## Ado (2-aminoethanethiol dioxygenase), Rattus norvegicus

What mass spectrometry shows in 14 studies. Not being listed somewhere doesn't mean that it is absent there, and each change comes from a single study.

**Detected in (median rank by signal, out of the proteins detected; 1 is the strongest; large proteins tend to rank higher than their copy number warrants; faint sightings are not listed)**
  spinal cord  #1000 of 6700 (2 studies, 830 to 1200)
  cerebellum molecular layer  #1700 of 5100 (1 study)
  cerebellar white matter  #1900 of 4900 (1 study)
  trigeminal ganglion  #2000 of 4800 (1 study)
  hippocampus  #2200 of 6000 (2 studies, 1800 to 2700)
  testis  #2500 of 5600 (1 study)
  PC12 cells  #2300 of 3900 (1 study)
  INS-1E cells  #4100 of 10000 (1 study)
  glomerulus  #3400 of 6200 (1 study)
  NR8383 cells  #3300 of 6000 (1 study)
  frontal cortex  #3100 of 4800 (1 study)
  bone marrow mesenchymal stromal cells  #4000 of 7300 (1 study)
  kidney tubules  #3800 of 5900 (1 study)
  cardiomyocytes  #3700 of 5500 (1 study)

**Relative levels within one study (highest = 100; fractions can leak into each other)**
  fractions of INS-1E cells: cytoplasm 100, whole 38, membranes 14, nucleus 4

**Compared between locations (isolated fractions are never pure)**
  Rattus norvegicus INS-1E cells; cytoplasm vs total lysate: 1.9x higher (n=3)
  Rattus norvegicus INS-1E cells; membrane fraction vs total lysate: 3.4x lower (n=3)
  Rattus norvegicus INS-1E cells; nucleus vs total lysate: 11x lower (n=3)
  Rattus norvegicus; testis vs kidney: 2.4x higher (n=4)